PLXNB2 Plexin B2 in Chlorocebus sabaeus

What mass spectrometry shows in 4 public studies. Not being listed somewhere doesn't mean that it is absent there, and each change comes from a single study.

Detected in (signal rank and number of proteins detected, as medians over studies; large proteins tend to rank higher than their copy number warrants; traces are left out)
* Vero E6 cells  no. 1200 of 5100 (2 studies, 1200 to 1300)
* Vero E6 cells (Chlorocebus sabaeus with Severe acute respiratory syndrome coronavirus 2)  no. 1300 of 4400 (3 studies, 1100 to 1400)
* COS-7 cells  no. 2500 of 7900 (1 study)